**Alpha-amylase activity-based probe pull-down from Bacteroides thetaiotaomicron lysate**

Bacteroides thetaiotaomicron, a common human gut bacterium, was grown on minimal medium with maltose as the carbon source. Its lysate was treated either with an activity-based probe designed to bind covalently to active GH13 alpha-amylases or with a DMSO control. Probe-labelled proteins were then captured on streptavidin beads and identified. Because the probe is designed to bind catalytically active enzymes, proteins enriched over the control are candidate active glycoside hydrolases.

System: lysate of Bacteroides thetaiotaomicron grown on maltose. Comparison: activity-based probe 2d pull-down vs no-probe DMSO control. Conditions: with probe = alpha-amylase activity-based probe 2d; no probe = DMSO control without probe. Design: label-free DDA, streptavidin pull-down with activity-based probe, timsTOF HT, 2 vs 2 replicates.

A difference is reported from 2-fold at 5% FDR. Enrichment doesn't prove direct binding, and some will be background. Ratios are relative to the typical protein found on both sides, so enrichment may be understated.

Of 9 proteins tested, 3 were enriched.

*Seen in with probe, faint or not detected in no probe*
• Neopullulanase SusA (susA)  2/2 replicates
• Alpha-amylase SusG (susG)  2/2 replicates
• Phosphoenolpyruvate carboxykinase (ATP) (pckA)  2/2 replicates

Two of the proteins enriched by the probe, SusA and SusG, are GH13 enzymes of the starch utilization system: SusG is the surface-exposed alpha-amylase and SusA is a periplasmic neopullulanase, both of which the probe was designed to capture. Phosphoenolpyruvate carboxykinase is not a glycoside hydrolase and may be an off-target or nonspecific binder. Very few proteins were quantified overall, and 'only in test' means the protein was not detected in the control pull-downs.